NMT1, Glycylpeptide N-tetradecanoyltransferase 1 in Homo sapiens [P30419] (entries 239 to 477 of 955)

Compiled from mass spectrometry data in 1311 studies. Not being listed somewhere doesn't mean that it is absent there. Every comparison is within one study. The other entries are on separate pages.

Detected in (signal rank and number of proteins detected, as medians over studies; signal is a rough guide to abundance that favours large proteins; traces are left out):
- ES-2 cells; no. 1000 of 4800 (1 study)
- ACHN cells; no. 860 of 3400 (1 study)
- ML-2 cells; no. 1100 of 5800 (1 study)
- KYSE-270 cells; no. 1300 of 8300 (1 study)
- JeKo-1 cells; no. 1100 of 5500 (1 study)
- OV81.2 cells; no. 1300 of 7200 (1 study)
- pancreatic neuroendocrine neoplasm; no. 1200 of 7000 (1 study)
- H226 cells; no. 830 of 3100 (1 study)
- synovial fibroblasts; no. 950 of 4100 (2 studies, 900 to 990)
- SU.86.86 cells; no. 1300 of 7900 (1 study)
- Expi293F cells; no. 860 of 3400 (1 study)
- fibroblasts; no. 1100 of 5700 (6 studies, 900 to 1900)
- HEL cells; no. 1100 of 5500 (1 study)
- brown adipocytes; no. 820 of 3100 (1 study)
- Panc-1 cells; no. 1100 of 5600 (8 studies, middle half 1000 to 1300)
- UPMD2 cells; no. 840 of 3200 (1 study)
- Caco-2 cells (Homo sapiens with Severe acute respiratory syndrome coronavirus 2); no. 1100 of 5100 (4 studies, 1000 to 1200)
- gingival fibroblasts (Homo sapiens with Human alphaherpesvirus 1); no. 1100 of 5200 (1 study)
- RD cells; no. 1300 of 7700 (2 studies, 1100 to 1500)
- intermediate monocytes; no. 970 of 4100 (1 study)
- EOL-1 cells; no. 1200 of 5900 (1 study)
- trophectoderm stem cells; no. 830 of 3000 (1 study)
- coronary artery smooth muscle cells; no. 910 of 3600 (2 studies, 880 to 950)
- SaOS-2 cells; no. 1300 of 7000 (1 study)
- SK-N-BE(2) cells (Homo sapiens with Human alphaherpesvirus 3); no. 1100 of 5600 (1 study)
- U937 cells; no. 1100 of 5400 (6 studies, 980 to 1300)
- adipose-derived stem cells; no. 850 of 3100 (1 study)
- MOLM-13 cells; no. 1100 of 4800 (4 studies, 840 to 1200)
- mesangial cells; no. 1300 of 6800 (1 study)
- intestinal organoid monolayers (Homo sapiens with microbial community); no. 1200 of 6300 (1 study)
- umbilical vein endothelial cells; no. 1100 of 5400 (5 studies, 820 to 1800)
- MIA PaCa-2 cells; no. 1100 of 5100 (13 studies, middle half 960 to 1400)
- bronchial epithelial cells; no. 940 of 3600 (2 studies, 770 to 1100)
- HK-2 cells; no. 1100 of 4600 (2 studies, 470 to 1600)
- BxPC-3 cells; no. 900 of 3300 (3 studies, 900 to 1000)
- Caki-1 cells; no. 820 of 2800 (2 studies, 760 to 890)
- colorectal cancer organoids; no. 1200 of 6200 (3 studies, 630 to 2300)
- breast cell lines; no. 760 of 2300 (1 study)
- NIH:OVCAR-3 cells; no. 1100 of 4900 (1 study)
- U-87 MG cells; no. 1100 of 5200 (4 studies, 750 to 1300)
- iPSC-derived endothelial cells; no. 1300 of 6700 (1 study)
- Caki-2 cells; no. 720 of 2100 (2 studies, 590 to 850)
- skin organoid epidermis; no. 1300 of 7100 (1 study)
- skin tumor; no. 1300 of 6500 (1 study)
- dermal fibroblasts; no. 1200 of 5300 (10 studies, middle half 840 to 1200)
- neural progenitor cells; no. 1200 of 5700 (5 studies, 920 to 2100)
- N/TERT keratinocytes; no. 1100 of 4700 (1 study)
- WaGa cells (Homo sapiens with Merkel cell polyomavirus); no. 1000 of 4200 (1 study)
- SiHa cells (Homo sapiens with Human papillomavirus type 16); no. 1000 of 3900 (1 study)
- ARPE-19 cells; no. 1300 of 6600 (2 studies, 1200 to 1400)
- HGEK-16 gingival keratinocytes (Homo sapiens with Aggregatibacter actinomycetemcomitans); no. 920 of 3300 (1 study)
- RKO cells; no. 1200 of 5600 (8 studies, middle half 1000 to 1300)
- OCI-AML5 cells; no. 1200 of 5900 (1 study)
- urothelial cells (Homo sapiens with BK polyomavirus); no. 1400 of 7500 (1 study)
- NB4 cells; no. 1100 of 4900 (2 studies, 1000 to 1200)
- MDA-MB-231 cells; no. 1100 of 4500 (37 studies, middle half 810 to 1300)
- NUGC cells; no. 760 of 2200 (1 study)
- UPMM2 cells; no. 880 of 3000 (1 study)
- urothelial cells; no. 1400 of 7500 (1 study)
- SW1710 cells; no. 810 of 2500 (1 study)
- Patu-T cells; no. 850 of 2800 (1 study)
- MEG-01 cells; no. 1400 of 7300 (2 studies, 1100 to 1700)
- meibomian gland carcinoma cells; no. 990 of 3800 (1 study)
- oral squamous cell carcinoma; no. 1100 of 4600 (1 study)
- iPSC-derived macrophages; no. 1100 of 4500 (4 studies, 820 to 2600)
- SNU-387 cells; no. 1300 of 6300 (2 studies, 1100 to 1500)
- lung tumor; no. 1100 of 4700 (5 studies, 1000 to 1500)
- embryoid bodies; no. 1400 of 7200 (1 study)
- RMG-1 cells; no. 820 of 2500 (1 study)
- RCC4 cells; no. 1300 of 6300 (1 study)
- memory T cells; no. 1200 of 5500 (1 study)
- HCT-15 cells; no. 1300 of 5900 (2 studies, 820 to 1700)
- NCI-H2030 cells; no. 1200 of 5600 (2 studies, 870 to 1600)
- ME-1 cells; no. 1200 of 5800 (1 study)
- SCC13 cells; no. 1100 of 4400 (1 study)
- CD8+ T cell clones; no. 880 of 2800 (1 study)
- ovarian carcinoma; no. 1100 of 4400 (1 study)
- HGEK-16 gingival keratinocytes (Homo sapiens with Aggregatibacter aphrophilus); no. 950 of 3300 (1 study)
- SeAx cells; no. 970 of 3500 (1 study)
- SW480 and SW620 cells; no. 1000 of 3700 (1 study)
- SCC61 cells; no. 950 of 3300 (1 study)
- SH-SY5Y cells; no. 1400 of 7500 (13 studies, middle half 1200 to 1600)
- blood serum; no. 600 of 1300 (1 study)
- liver sinusoidal endothelial cells; no. 1400 of 6800 (1 study)
- WM-266-4 cells; no. 820 of 2500 (1 study)
- HAP1 cells; no. 1400 of 7000 (10 studies, middle half 980 to 1600)
- H460 cells; no. 1100 of 4800 (2 studies, 930 to 1400)
- Caco-2 cells; no. 1200 of 4900 (6 studies, 930 to 1800)
- BT-474 cells; no. 1300 of 5800 (4 studies, 1100 to 1900)
- skin fibroblasts; no. 1000 of 3900 (8 studies, middle half 960 to 1100)
- bronchial epithelial cells (Homo sapiens with Severe acute respiratory syndrome coronavirus 2); no. 1200 of 5400 (1 study)
- renal proximal tubular epithelial cells; no. 1500 of 7500 (1 study)
- coronary artery endothelial cells; no. 1000 of 3900 (4 studies, 820 to 1200)
- GSC456 glioblastoma stem cells; no. 1400 of 7000 (1 study)
- Huh7 cells; no. 1400 of 7200 (11 studies, middle half 1100 to 1600)
- renal proximal tubular epithelial cells (Homo sapiens with BK polyomavirus); no. 1500 of 7500 (1 study)
- ABC-1 cells; no. 970 of 3300 (1 study)
- AGS cells; no. 1200 of 5300 (3 studies, 1000 to 1600)
- KGN cells; no. 1100 of 4100 (3 studies, 640 to 1200)
- T24 cells; no. 1100 of 4400 (4 studies, 1000 to 1400)
- HL-60 cells; no. 1200 of 5400 (5 studies, 950 to 2300)
- HaCaT cells; no. 1200 of 4900 (6 studies, 850 to 1900)
- LNCaP-abl cells; no. 740 of 1900 (1 study)
- HEK293T cells (Homo sapiens with Human immunodeficiency virus 1); no. 510 of 880 (1 study)
- rectal cancer; no. 1100 of 4000 (1 study)
- ECRF24 cells; no. 980 of 3300 (1 study)
- H9 embryonic stem cells; no. 1200 of 4600 (1 study)
- RS4;11 cells; no. 1300 of 5800 (1 study)
- MUTZ-3 cells; no. 1100 of 4200 (1 study)
- Huh7 cells (Homo sapiens with SARS coronavirus); no. 1400 of 6500 (1 study)
- CD4+ T cells; no. 1200 of 5200 (4 studies, 1000 to 3100)
- HGEK-16 gingival keratinocytes (Homo sapiens with Aggregatibacter aphrophilus with Aggregatibacter actinomycetemcomitans); no. 990 of 3300 (1 study)
- A673 cells; no. 1300 of 5900 (2 studies, 1000 to 1600)
- UPMM3 cells; no. 980 of 3200 (1 study)
- liver metastasis; no. 1400 of 7000 (1 study)
- PC-3 and PC-3M cells; no. 890 of 2600 (1 study)
- HT-1080 cells; no. 1200 of 5000 (5 studies, 1100 to 1900)
- HEL92.1.7 cells; no. 1300 of 5800 (1 study)
- HUVEC-CS cells; no. 1300 of 5900 (1 study)
- keratinocytes; no. 1100 of 4000 (5 studies, 770 to 1300)
- brain organoids (Homo sapiens with Oropouche virus); no. 1300 of 5200 (1 study)
- mitral valve; no. 950 of 3000 (1 study)
- MCF7 and T47D cells; no. 1500 of 7400 (1 study)
- HFF-1 cells; no. 1200 of 4700 (4 studies, 880 to 1400)
- dental pulp stem cells; no. 1200 of 4400 (1 study)
- cultured breast cell line; no. 1500 of 6900 (1 study)
- SK-N-BE(2)-C cells; no. 1200 of 4700 (1 study)
- metastatic pancreatic ductal adenocarcinoma tumor; no. 1500 of 7000 (1 study)
- valve interstitial cells; no. 1500 of 7600 (1 study)
- CD34+ hematopoietic stem/progenitor cells; no. 1500 of 7000 (1 study)
- ovarian tumor; no. 1500 of 7300 (3 studies, 1300 to 1600)
- testis; no. 1400 of 5700 (1 study)
- cancer-associated fibroblasts; no. 1500 of 6700 (2 studies, 1200 to 1700)
- LN-18 cells; no. 850 of 2300 (1 study)
- PeTa cells; no. 1100 of 3700 (1 study)
- primary hepatocytes; no. 1300 of 5400 (2 studies, 1200 to 1400)
- H1944 cells; no. 920 of 2700 (1 study)
- CFPAC-1 cells; no. 840 of 2200 (2 studies, 770 to 900)
- prefrontal cortex; no. 1300 of 5100 (2 studies, 620 to 1900)
- THP-1 cells (Homo sapiens with Semliki Forest virus); no. 1300 of 4900 (1 study)
- kidney tubular epithelial cells; no. 1700 of 9200 (1 study)
- pluripotent stem cell-derived neurons; no. 1100 of 4100 (1 study)
- AsPC-1 cells; no. 1100 of 4000 (3 studies, 810 to 1400)
- cerebral organoids; no. 1400 of 6100 (7 studies, 710 to 2100)
- epidermis of skin equivalent; no. 1100 of 3700 (1 study)
- iPSC-derived cortical neurons; no. 1300 of 5500 (2 studies, 1300 to 1400)
- UMRC-2 cells; no. 890 of 2400 (1 study)
- RT-112 cells; no. 920 of 2600 (2 studies, 700 to 1100)
- T cells; no. 1200 of 4200 (6 studies, 720 to 1800)
- PANC-1 and stellate cell co-culture; no. 850 of 2200 (1 study)
- HGEK-16 gingival keratinocytes; no. 1000 of 3100 (1 study)
- NCI-H292 cells; no. 1400 of 6000 (1 study)
- blood platelets; no. 1000 of 3200 (3 studies, 280 to 1800)
- pancreatic cancer cell lines; no. 1100 of 3500 (1 study)
- proximal tubular epithelial cells; no. 1400 of 6400 (1 study)
- PLB-985 cells; no. 1400 of 5900 (1 study)
- LN-229 cells; no. 970 of 2900 (1 study)
- T-ALL cells; no. 1600 of 7500 (1 study)
- induced regulatory T cells; no. 1100 of 3500 (1 study)
- BT-549 cells; no. 1400 of 5900 (4 studies, 1000 to 1600)
- DKFZ-BT66 cells; no. 1400 of 5700 (1 study)
- glioblastoma stem cells; no. 1100 of 3400 (1 study)
- 1BR3-hTERT cells; no. 1600 of 7400 (1 study)
- RERF-LC-KJ cells; no. 1000 of 3300 (1 study)
- BE(2)-C cells; no. 1400 of 5400 (2 studies, 1200 to 1500)
- U1 cells (Homo sapiens with Human immunodeficiency virus 1); no. 1500 of 6400 (1 study)
- pancreatic tumor; no. 1600 of 7600 (3 studies, 1500 to 1800)
- mesenchymal stem cells; no. 1500 of 6300 (3 studies, 1000 to 1800)
- HMEC-1 cells; no. 1100 of 3300 (1 study)
- pelvis bone marrow; no. 1400 of 5500 (1 study)
- dorsolateral prefrontal cortex; no. 980 of 2800 (1 study)
- OSU-CLL cells; no. 540 of 840 (1 study)
- chronic lymphocytic leukemia cells; no. 1100 of 3600 (2 studies, 960 to 1300)
- KURAMOCHI cells; no. 1300 of 5100 (1 study)
- SW620 cells; no. 1300 of 5000 (6 studies, 1100 to 1700)
- HCC38 cells; no. 580 of 960 (1 study)
- THP-1 cells (Homo sapiens with Mycobacterium marinum); no. 1000 of 3100 (1 study)
- endometrial organoids; no. 600 of 1100 (1 study)
- SUP-T1 cells; no. 970 of 2700 (2 studies, 920 to 1000)
- exocrine pancreas; no. 1400 of 5800 (2 studies, 1200 to 1600)
- iPSC-derived astrocytes; no. 1500 of 6800 (4 studies, 1300 to 4200)
- THP-1 macrophages; no. 1300 of 4800 (8 studies, middle half 1100 to 1400)
- SK-MEL-239 cells; no. 1300 of 4700 (1 study)
- cytotrophoblast progenitor cells; no. 1000 of 2900 (1 study)
- B-ALL cells; no. 800 of 1800 (1 study)
- NCI-H838 cells; no. 1100 of 3100 (1 study)
- bone marrow mesenchymal progenitor cells; no. 1100 of 3500 (1 study)
- CHLA-266 cells; no. 990 of 2700 (1 study)
- limbal epithelial stem cells; no. 1200 of 4100 (1 study)
- neuroepithelial stem cells; no. 1100 of 3200 (1 study)
- LUHMES cells; no. 1300 of 4700 (2 studies, 1100 to 1500)
- olfactory neuroepithelial cells; no. 1000 of 2900 (1 study)
- MDA-MB-415 cells; no. 1200 of 4000 (1 study)
- NCI-H660 cells; no. 1900 of 9500 (1 study)
- Hs 578T cells; no. 1400 of 5600 (2 studies, 1400 to 1500)
- 3D bone model; no. 1100 of 3300 (1 study)
- C3A cells; no. 1100 of 3400 (1 study)
- MKN cells; no. 910 of 2200 (1 study)
- melanoma; no. 1600 of 7300 (3 studies, 740 to 1700)
- bone marrow mesenchymal stromal cells; no. 1300 of 4800 (2 studies, 1000 to 1700)
- LX-2 cells; no. 1700 of 7300 (2 studies, 1600 to 1700)
- pericytes; no. 1600 of 6500 (1 study)
- jejunal enteroids; no. 1600 of 6700 (1 study)
- bone marrow stromal cells; no. 1000 of 2800 (2 studies, 930 to 1100)
- MDA-MB-468 cells; no. 1500 of 5600 (5 studies, 1100 to 1800)
- iPSC-derived retinal pigment epithelium; no. 1700 of 7600 (1 study)
- midbrain organoids; no. 1300 of 4400 (2 studies, 1200 to 1400)
- EBC-1 cells; no. 1600 of 7100 (1 study)
- CD8+ CAR-T cells; no. 1600 of 6400 (1 study)
- A375R cells; no. 1500 of 5600 (1 study)
- brain microvascular endothelial cells; no. 1400 of 4900 (5 studies, 1100 to 1500)
- mature monocyte-derived dendritic cells (Homo sapiens with human herpesvirus 1); no. 1200 of 3800 (1 study)
- dentate gyrus; no. 1400 of 4900 (1 study)
- tumor interstitial fluid; no. 930 of 2200 (1 study)
- H1792 cells; no. 1100 of 2900 (1 study)
- RPMI-8226 cells; no. 1600 of 6200 (2 studies, 1100 to 2000)
- pancreas; no. 1200 of 3600 (6 studies, 980 to 1500)
- foreskin fibroblasts; no. 1100 of 3000 (3 studies, 810 to 1400)
- vertebra bone marrow; no. 1500 of 5400 (1 study)
- prostate tumor orthograft (Homo sapiens with Mus musculus); no. 1100 of 3100 (1 study)
- thymus; no. 1100 of 3100 (1 study)
- aortic smooth muscle cells; no. 1500 of 5300 (1 study)
- KM12SM cells; no. 1600 of 6700 (1 study)
- tumor pericytes; no. 1500 of 5600 (1 study)
- spleen; no. 1100 of 3200 (1 study)
- triple-negative breast cancer cells; no. 960 of 2300 (1 study)
- SK-N-SH cells (Homo sapiens with Severe acute respiratory syndrome coronavirus 2); no. 1400 of 4600 (1 study)
- HPB-ALL cells; no. 1100 of 3200 (1 study)
- VM-Cub-1 cells; no. 990 of 2400 (1 study)
- reticulocytes; no. 690 of 1200 (1 study)
- SW48 cells; no. 1200 of 3400 (1 study)
- monocyte-derived mature dendritic cells (Homo sapiens with Human alphaherpesvirus 1); no. 1300 of 3900 (1 study)
- WI-38 cells; no. 1000 of 2500 (1 study)
- lens; no. 640 of 980 (1 study)
- monocytes (Homo sapiens with Zika virus); no. 1100 of 2800 (1 study)
- endothelial colony forming cells; no. 1900 of 8300 (1 study)
- cardiac fibroblasts; no. 1200 of 3200 (2 studies, 1100 to 1200)
- breast; no. 1600 of 5900 (3 studies, 1200 to 2600)
- MDA-MB-231-LM2 cells; no. 1500 of 5600 (1 study)